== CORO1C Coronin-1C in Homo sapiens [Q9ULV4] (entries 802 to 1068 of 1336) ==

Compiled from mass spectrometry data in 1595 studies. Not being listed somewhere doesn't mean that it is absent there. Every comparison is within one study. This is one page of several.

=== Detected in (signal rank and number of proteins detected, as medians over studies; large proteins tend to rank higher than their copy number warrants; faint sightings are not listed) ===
• iPSC-derived skeletal muscle cells [rank 800 of 1200 (1 study)]
• adrenal medulla [rank 1200 of 2400 (1 study)]
• gastric tumor tissue [rank 930 of 1500 (1 study)]
• bone marrow reticulocytes [rank 1000 of 1700 (1 study)]
• medulla oblongata [rank 1300 of 2900 (1 study)]
• cultured adipocytes [rank 1900 of 6000 (1 study)]
• thymus [rank 1400 of 3100 (1 study)]
• heart left ventricle [rank 1800 of 5500 (3 studies, 980 to 1900)]
• ovary [rank 1500 of 3600 (2 studies, 1400 to 1600)]
• T cells [rank 1600 of 4200 (6 studies, 390 to 3300)]
• temporal artery [rank 1600 of 4200 (1 study)]
• differentiated SH-SY5Y cells [rank 920 of 1300 (1 study)]
• tear fluid [rank 1400 of 3100 (3 studies, 1400 to 1700)]
• outer annulus fibrosus [rank 980 of 1500 (1 study)]
• C-33 A cells [rank 940 of 1400 (1 study)]
• parietal cortex [rank 1500 of 3700 (1 study)]
• trigeminal ganglion [rank 1200 of 2300 (1 study)]
• nasal epithelium ALI culture (Homo sapiens with Severe acute respiratory syndrome coronavirus 2) [rank 1700 of 4300 (1 study)]
• skin tumor [rank 2100 of 6500 (1 study)]
• Purkinje cells [rank 1500 of 3400 (1 study)]
• B-ALL cells [rank 1100 of 1800 (1 study)]
• AML blasts [rank 2000 of 5800 (2 studies, 530 to 3400)]
• HepaRG cells [rank 1300 of 2300 (2 studies, 940 to 1600)]
• nasal epithelium ALI culture [rank 1700 of 4300 (1 study)]
• interventricular septum [rank 1900 of 5400 (1 study)]
• iPSC-derived neural stem cells (Homo sapiens with Dengue virus) [rank 1000 of 1500 (1 study)]
• hESC-derived organoids [rank 2300 of 7200 (1 study)]
• MDA-MB-415 cells [rank 1700 of 4000 (1 study)]
• MDA-MB-436 cells [rank 1100 of 1600 (1 study)]
• right ventricle myocardium [rank 1400 of 2600 (1 study)]
• CD4+ CAR-T cells [rank 2000 of 5100 (1 study)]
• jejunal enterocytes [rank 2200 of 6200 (1 study)]
• kidney organoids [rank 1800 of 3800 (2 studies, 970 to 2500)]
• COR-L24 cells [rank 2600 of 8500 (1 study)]
• exocrine pancreas [rank 2200 of 5800 (2 studies, 1700 to 2600)]
• uterine fluid [rank 1400 of 2400 (1 study)]
• heart [rank 1900 of 4300 (2 studies, 1800 to 1900)]
• RERF-LC-KJ cells [rank 1600 of 3300 (1 study)]
• myocardium [rank 2300 of 6000 (1 study)]
• endometrium [rank 1800 of 4000 (1 study)]
• lymph node [rank 1300 of 2000 (1 study)]
• right atrial appendage [rank 1900 of 3900 (1 study)]
• hTERT-BJ-5ta fibroblasts [rank 1400 of 2300 (1 study)]
• VCaP cells [rank 2500 of 6300 (2 studies, 1600 to 3400)]
• skeletal muscle [rank 2200 of 4700 (3 studies, 2100 to 2700)]
• left ventricle myocardium [rank 1800 of 2700 (2 studies, 1600 to 1900)]
• sperm [rank 2800 of 6800 (2 studies, 1900 to 3700)]
• LNCaP cells [rank 2700 of 6100 (6 studies, 1700 to 3600)]
• prostate tumor orthograft (Homo sapiens with Mus musculus) [rank 1900 of 3000 (1 study)]
• kidney tubules [rank 2500 of 5000 (1 study)]
• colorectal adenoma [rank 2600 of 5200 (2 studies, 2600 to 2700)]
• induced regulatory T cells [rank 2200 of 3500 (1 study)]
• mammary xenograft tumor (Homo sapiens with Mus musculus) [rank 3400 of 8100 (1 study)]
• soleus muscle [rank 2400 of 3600 (1 study)]
• activated CD4+ T cells [rank 2300 of 3400 (1 study)]
• 2-cell embryo [rank 3400 of 6100 (1 study)]

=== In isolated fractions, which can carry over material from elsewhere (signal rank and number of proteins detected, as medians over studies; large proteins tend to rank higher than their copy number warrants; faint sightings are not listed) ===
• foreskin fibroblasts, nucleus [rank 63 of 4500 (1 study)]
• RKO cells, culture medium [rank 59 of 2200 (1 study)]
• cancer-associated myofibroblasts, culture medium [rank 41 of 1000 (1 study)]
• IMR-90 cells, insoluble fraction [rank 120 of 7300 (1 study)]
• fibroblasts, organelles [rank 130 of 6700 (1 study)]
• fibroblasts, nucleus [rank 140 of 6600 (1 study)]
• OE21 cells, culture medium [rank 63 of 1200 (1 study)]
• fibroblasts, nucleus (Homo sapiens with Murine respirovirus) [rank 150 of 6600 (1 study)]
• fibroblasts, organelles (Homo sapiens with Murine respirovirus) [rank 150 of 6700 (1 study)]
• platelets, secretome [rank 83 of 1900 (1 study)]
• HAP1 cells, nucleus [rank 100 of 2400 (1 study)]
• myotubes, culture medium [rank 100 of 2500 (1 study)]
• PLB-985 cells, extracellular vesicles (Homo sapiens with Aspergillus fumigatus) [rank 84 of 1500 (1 study)]
• MHCC97L cells, extracellular vesicles [rank 89 of 1500 (1 study)]
• MDA-MB-231 cells, nucleus [rank 160 of 4600 (1 study)]
• PANC-1 cells, extracellular vesicles [rank 120 of 2500 (1 study)]
• OVCAR-8 cells, cell surface [rank 90 of 1300 (1 study)]
• PLB-985 cells, extracellular vesicles [rank 99 of 1500 (1 study)]
• MHCCLM3 cells, extracellular vesicles [rank 98 of 1500 (1 study)]
• glioblastoma cells, mitochondria-associated membranes [rank 220 of 7500 (1 study)]
• N/TERT keratinocytes, cell surface [rank 140 of 2800 (1 study)]
• RPE1 cells, DNA-protein cross-links [rank 120 of 2200 (1 study)]
• RPE1 cells, chromatin [rank 180 of 4600 (1 study)]
• cancer-associated fibroblasts, culture medium [rank 180 of 4100 (1 study)]
• pancreatic stellate cells, culture medium [rank 130 of 2100 (1 study)]
• bronchoalveolar lavage fluid, depleted of abundant proteins [rank 120 of 1700 (1 study)]
• platelets, extracellular vesicles [rank 82 of 810 (1 study)]
• Jurkat cells, nucleus [rank 130 of 1900 (1 study)]
• J82 cells, extracellular matrix [rank 62 of 430 (1 study)]
• iPSC-derived cardiac fibroblast matrix, decellularized extracellular matrix [rank 230 of 5700 (1 study)]
• HUVEC, culture medium [rank 170 of 3100 (1 study)]
• brain microvascular endothelial cells, extracellular vesicles [rank 150 of 2200 (2 studies, 100 to 200)]
• iPSC-derived cortical neurons, insoluble fraction [rank 200 of 3200 (1 study)]
• HEK293T cells, gel filtration complex fractions [rank 140 of 1500 (1 study)]
• breast cancer bone metastatic cells, Dact1 condensates [rank 120 of 1100 (1 study)]
• dental pulp stem cells, culture medium [rank 170 of 2300 (1 study)]
• fetal cortex cerebroids, cellular CHAPS-soluble fraction [rank 190 of 2700 (1 study)]
• fibroblasts, mitochondria [rank 180 of 2300 (1 study)]
• iPSC-derived astrocytes, extracellular vesicles (Homo sapiens with JC polyomavirus) [rank 230 of 3600 (1 study)]
• iPSC-derived astrocytes, extracellular vesicles [rank 230 of 3600 (1 study)]
• H1703 cells, culture medium [rank 130 of 1100 (1 study)]
• IMR-90 cells, soluble fraction [rank 330 of 7100 (1 study)]
• circulating angiogenic cells, culture medium [rank 130 of 1100 (1 study)]
• U2OS cells, chromatin [rank 240 of 3600 (2 studies, 57 to 430)]
• Huh7 cells, cytoplasm [rank 310 of 5700 (1 study)]
• H2228 cells, culture medium [rank 150 of 1300 (1 study)]
• Huh7 cells, culture medium [rank 160 of 1400 (1 study)]
• lung cancer cell lines, culture medium [rank 270 of 4100 (1 study)]
• colorectal cancer cell lines, culture medium [rank 270 of 4100 (1 study)]
• JEG-3 cells, extracellular vesicles [rank 170 of 1600 (1 study)]
• stem cells from human exfoliated deciduous teeth, culture medium [rank 200 of 2100 (1 study)]
• monocyte-derived macrophages, culture medium [rank 130 of 930 (1 study)]
• ARPE-19 cells, early endosomes [rank 220 of 2600 (1 study)]
• HBEC34-KT cells, culture medium [rank 160 of 1400 (1 study)]
• pancreatic cancer cell lines, nucleus [rank 230 of 2800 (1 study)]
• fibroblasts, cytosol (Homo sapiens with Murine respirovirus) [rank 340 of 5900 (1 study)]
• BEAS-2B cells, nucleus [rank 260 of 3600 (1 study)]
• PC-3 cells, membranes [rank 300 of 4600 (1 study)]
• JEG-3 cells, extracellular vesicles (Homo sapiens with Zika virus) [rank 180 of 1600 (1 study)]
• WI-26 fibroblasts, culture medium [rank 200 of 2000 (1 study)]
• podocytes, integrin adhesion complexes [rank 80 of 320 (1 study)]
• fibroblasts, cytosol [rank 350 of 6100 (1 study)]
• H1650 cells, culture medium [rank 120 of 730 (1 study)]
• ASC52telo cells, extracellular vesicles [rank 280 of 3700 (1 study)]
• Huh7 cells, nucleus [rank 300 of 4200 (1 study)]
• bone marrow mesenchymal stem cells, culture medium [rank 140 of 870 (1 study)]
• SW480 cells, culture medium [rank 340 of 5100 (1 study)]
• MDA-MB-231 cells, culture medium [rank 240 of 2500 (2 studies, 220 to 260)]
• KM12L4a cells, culture medium [rank 260 of 2700 (1 study)]
• HEK293 cells, nucleoplasm [rank 300 of 3700 (2 studies, 210 to 400)]
• keratinocytes, integrin adhesion complexes [rank 190 of 1500 (1 study)]
• HS-5 cells, culture medium [rank 220 of 1900 (1 study)]
• A549 cells, culture medium [rank 270 of 2900 (2 studies, 100 to 440)]
• HEK293F cells, nucleus [rank 370 of 5100 (1 study)]
• engineered vascular tissue, soluble extract [rank 470 of 8100 (1 study)]
• H1975 cells, culture medium [rank 180 of 1200 (1 study)]
• LS1034 cells, culture medium [rank 400 of 5700 (1 study)]
• virions (Human betaherpesvirus 5 with Homo sapiens) [rank 250 of 2300 (2 studies, 180 to 330)]
• K562 cells, NP-40-soluble fraction [rank 390 of 5400 (1 study)]
• fibroblasts, culture medium [rank 130 of 620 (1 study)]
• spinal microtissues, culture medium [rank 160 of 830 (1 study)]
• BLaER1 cells, chromatin [rank 370 of 4800 (1 study)]
• BJ fibroblasts, protein aggregates [rank 210 of 1500 (1 study)]
• HCT116 cells, membranes [rank 330 of 3800 (1 study)]
• HEK293 cells, nucleus [rank 190 of 1200 (1 study)]
• coronary artery endothelial cells, nucleus [rank 190 of 1200 (1 study)]
• IMR-90 cells, lysosomes [rank 200 of 1300 (1 study)]
• K562 cells, lysosomes [rank 340 of 3700 (1 study)]
• myoblasts, membranes [rank 310 of 3000 (1 study)]
• MDA-MB-231 cells, exosomes [rank 130 of 530 (1 study)]
• pancreatic cancer cell lines, cell surface [rank 340 of 3600 (1 study)]
• Caco-2 cells, culture medium [rank 260 of 2000 (1 study)]
• HPDE cells, culture medium [rank 260 of 2000 (1 study)]
• foreskin fibroblasts, cytoplasm [rank 450 of 5900 (1 study)]
• pancreatic ductal adenocarcinoma cells, secretome [rank 330 of 3100 (1 study)]
• vascular smooth muscle cells, extracellular vesicles [rank 370 of 3900 (1 study)]
• iPSC-derived motor neurons, synaptosomes [rank 340 of 3300 (1 study)]
• MIA PaCa-2 cells, culture medium [rank 300 of 2600 (2 studies, 280 to 330)]
• engineered vascular tissue, ECM-enriched extract (guanidine) [rank 530 of 7800 (1 study)]
• MDA-MB-231 cells, sheddome supernatant [rank 270 of 2100 (1 study)]
• MDA-MB-231 cells, mitochondria [rank 280 of 2100 (1 study)]
• glioblastoma cells, culture medium [rank 290 of 2300 (2 studies, 160 to 420)]
• blood plasma, extracellular vesicles [rank 230 of 1500 (5 studies, 120 to 310)]
• PNT2 cells, membranes [rank 340 of 3000 (1 study)]
• HIPEC cells, extracellular vesicles (Homo sapiens with Human betaherpesvirus 5) [rank 300 of 2300 (1 study)]
• pancreatic cancer cell lines, culture medium [rank 340 of 2900 (2 studies, 310 to 380)]
• ARPE-19 cells, extracellular vesicles [rank 260 of 1700 (1 study)]
• HUVEC, extracellular vesicles (Homo sapiens with Zika virus) [rank 160 of 660 (1 study)]
• NB-EBC1 cells, plasma membrane [rank 460 of 5000 (1 study)]
• trophectoderm stem cells, extracellular vesicles [rank 310 of 2300 (1 study)]
• MDA-MB-231 cells, extracellular vesicles [rank 270 of 1800 (5 studies, 230 to 390)]
• HEK293 cells, Sarkosyl-soluble fraction [rank 380 of 3300 (1 study)]
• MCF-12F cells, mitochondria [rank 300 of 2100 (1 study)]
• Jurkat cells, extracellular vesicles [rank 420 of 4100 (2 studies, 180 to 670)]
• 3D bone model, culture medium [rank 320 of 2300 (1 study)]
• HIPEC cells, extracellular vesicles [rank 320 of 2200 (1 study)]
• PC-3 cells, extracellular vesicles [rank 410 of 3600 (1 study)]
• apoptotic bodies, extracellular vesicles [rank 320 of 2200 (1 study)]
• bone marrow mesenchymal stromal cells, culture medium [rank 300 of 1900 (1 study)]
• NCI-H2081 cells, culture medium [rank 260 of 1400 (1 study)]
• H1299 cells, extracellular vesicles [rank 180 of 640 (1 study)]
• SW1573 cells, culture medium [rank 220 of 970 (1 study)]
• Expi293F cells, extracellular vesicles [rank 380 of 2900 (1 study)]
• THP-1 macrophages, culture medium [rank 230 of 1100 (2 studies, 200 to 260)]
• leukocyte- and platelet-rich fibrin, culture medium [rank 210 of 900 (1 study)]
• MRC-5 cells, membranes [rank 380 of 2800 (1 study)]
• trophectoderm stem cells, nanovesicles [rank 330 of 2100 (1 study)]
• MOLM-14 cells, extracellular vesicles [rank 380 of 2800 (1 study)]
• LN-308 cells, culture medium [rank 240 of 1100 (1 study)]
• HEK293F cells, cytoplasm [rank 560 of 5700 (1 study)]
• angular gyrus, sarkosyl-insoluble fraction [rank 640 of 7500 (1 study)]
• iPSC-derived astrocytes, culture medium [rank 420 of 3100 (1 study)]
• mesenchymal stromal cells, extracellular vesicles [rank 350 of 2200 (1 study)]
• skin, cellular extract [rank 290 of 1500 (1 study)]
• SK-N-BE(2)-C cells, plasma membrane [rank 540 of 4900 (1 study)]
• hemodialysis filter membrane eluate, eluate [rank 250 of 1000 (1 study)]
• aorta, whole extract [rank 350 of 2000 (1 study)]
• blood plasma, depleted of abundant proteins [rank 400 of 2600 (4 studies, 220 to 580)]
• aorta, heparin cation exchange peak [rank 340 of 1900 (1 study)]
• NBL-S cells, plasma membrane [rank 550 of 4800 (1 study)]
• K562 cells, extracellular vesicles [rank 280 of 1200 (1 study)]
• AC16 cells, extracellular vesicles [rank 360 of 2000 (1 study)]
• Caco-2 cells, membranes [rank 410 of 2600 (1 study)]
• PANC-1 cells, culture medium [rank 380 of 2200 (2 studies, 380 to 390)]
• MIHA cells, extracellular vesicles [rank 340 of 1800 (1 study)]
• spinal cord, synaptoneurosomes [rank 610 of 5500 (1 study)]
• neutrophils, cytosol [rank 260 of 980 (2 studies, 120 to 400)]
• naive pluripotent stem cells, chromatin [rank 620 of 5600 (1 study)]
• MEG-01 cells, secretome [rank 410 of 2300 (1 study)]
• HF-TERT fibroblasts, cell surface (Homo sapiens with human cytomegalovirus) [rank 350 of 1700 (1 study)]
• fetal cortex cerebroids, soluble ECM fraction [rank 450 of 2800 (1 study)]
• REH cells, nucleus [rank 320 of 1400 (1 study)]
• DOK cells, migrasomes [rank 410 of 2300 (1 study)]
• adipose-derived mesenchymal stromal cells, culture medium [rank 260 of 880 (3 studies, 240 to 530)]
• adipocytes, culture medium [rank 350 of 1600 (1 study)]
• A549 cells, early endosomes (Homo sapiens with Influenza A virus) [rank 770 of 7400 (1 study)]
• DiFi cells, extracellular nanoparticles [rank 330 of 1300 (1 study)]
• HCC4018 cells, culture medium [rank 350 of 1500 (1 study)]
• NGP cells, plasma membrane [rank 680 of 5500 (1 study)]
• fetal cortex cerebroids, insoluble extracellular matrix fraction [rank 460 of 2500 (1 study)]
• H1299 cells, nuclear inclusions [rank 540 of 3300 (1 study)]
• HEK293 cells, cytosol [rank 550 of 3500 (1 study)]
• HL-60 cells, nucleus [rank 340 of 1300 (1 study)]
• H522 cells, culture medium [rank 330 of 1300 (1 study)]
• ARPE-19 cells, late endosomes [rank 460 of 2400 (1 study)]
• breast fibroblasts, extracellular vesicles [rank 410 of 1900 (1 study)]
• SUIT-2 cells, culture medium [rank 420 of 1900 (1 study)]
• adipocytes, mitochondria [rank 430 of 2000 (1 study)]
• AsPC-1 cells, culture medium [rank 360 of 1300 (1 study)]
• rhabdomyosarcoma cells, membranes [rank 660 of 4500 (1 study)]
• HCT116 cells, cytoplasm [rank 560 of 3200 (1 study)]
• aorta, anion exchange late peak [rank 340 of 1200 (1 study)]
• white matter, extracellular vesicles [rank 610 of 3500 (1 study)]
• HEK293 cells, mitochondria [rank 580 of 3100 (6 studies, 320 to 1700)]
• HEK293 cells, culture medium [rank 520 of 2500 (1 study)]
• HEK293F cells, microsomes [rank 630 of 3500 (1 study)]
• kidney organoids, cellular fraction [rank 680 of 4100 (1 study)]
• cerebral cortex, synaptoneurosomes [rank 790 of 5400 (1 study)]
• HUVEC, extracellular matrix deposit [rank 440 of 1700 (1 study)]
• NCCIT cells, membranes [rank 640 of 3400 (1 study)]
• SK-N-AS cells, plasma membrane [rank 730 of 4400 (1 study)]
• HD-MB03 cells, nucleus [rank 520 of 2200 (1 study)]
• fibroblasts, mitochondria-enriched membranes [rank 620 of 3100 (1 study)]
• pancreatic cancer stem cells, culture medium [rank 420 of 1400 (1 study)]
• MCF-7 cells, extracellular vesicles [rank 520 of 2100 (3 studies, 480 to 740)]
• K562 cells, mitochondria [rank 640 of 3100 (1 study)]
• lung, soluble fraction [rank 560 of 2300 (1 study)]
• liver, low-speed pellet [rank 720 of 3600 (1 study)]
• colorectal cancer organoids, culture medium [rank 730 of 3700 (1 study)]
• LAPC-4 cells, extracellular vesicles [rank 900 of 5600 (1 study)]
• brain microvascular endothelial cells, culture medium [rank 500 of 1700 (1 study)]
• MCF10A cells, extracellular vesicles [rank 550 of 2100 (1 study)]
• angular gyrus, Sarkosyl-soluble fraction [rank 780 of 4000 (1 study)]
• HEK293T cells, extracellular vesicles [rank 790 of 4200 (1 study)]
• HCT116 cells, nucleus [rank 730 of 3500 (3 studies, 440 to 870)]
• HEK293 cells, chromatin [rank 820 of 4500 (1 study)]
• cerebral cortex, microvessels [rank 960 of 6100 (1 study)]
• virions (Zaire ebolavirus with Homo sapiens) [rank 720 of 3300 (1 study)]
• U2OS cells, mitochondrial membranes [rank 750 of 3600 (1 study)]
• MDA-MB-231 cells, cytosol [rank 840 of 4200 (1 study)]
• HEK293F cells, cytosol [rank 700 of 2900 (1 study)]
• BxPC-3 cells, culture medium [rank 660 of 2600 (1 study)]
• MM.1S cells, cell surface [rank 710 of 2900 (1 study)]
• K562 cells, lysosomal insoluble fraction [rank 790 of 3600 (1 study)]
• bronchial epithelial cells, mucus [rank 830 of 4000 (1 study)]
• nasal epithelial cells, mucus [rank 840 of 4000 (1 study)]
• MDA-MB-231 cells, membranes [rank 930 of 4300 (1 study)]
• kidney organoids, extracellular matrix [rank 850 of 3500 (1 study)]
• NLF cells, plasma membrane [rank 960 of 4300 (1 study)]
• SH-SY5Y cells, plasma membrane [rank 1000 of 4600 (1 study)]
• 16HBE14o- cells, microvesicles [rank 940 of 3800 (1 study)]